**N-Acetylhomocitrulline**

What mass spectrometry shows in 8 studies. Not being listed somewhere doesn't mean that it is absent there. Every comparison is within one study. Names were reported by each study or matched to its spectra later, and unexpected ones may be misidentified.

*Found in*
- blood plasma (Homo sapiens) — 2 studies
- blood serum (Mus musculus) — 2 studies
- urine (Homo sapiens) — 1 study
- blood plasma (Mus musculus) — 1 study
- blood plasma (Mus musculus with Plasmodium chabaudi) — 1 study
- cecum (Mus musculus with Escherichia coli) — 1 study
- cecum (Mus musculus) — 1 study
- blood plasma (Rattus norvegicus) — 1 study
- feces (microbial community with Homo sapiens) — 1 study

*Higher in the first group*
- STZ plus high-fat diet (STAM) vs control at 7 weeks of age, in serum of male C57BL/6 STAM-model mice at 7 weeks of age: 2.7× (n=5)
- STZ plus high-fat diet (STAM) vs control at 10 weeks of age, in serum of male C57BL/6 STAM-model mice at 10 weeks of age: 2.6× (n=5)

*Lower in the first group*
- Plasmodium chabaudi infection vs uninfected, in plasma of female NZO/HILtJ mice: 1.7× (n=10)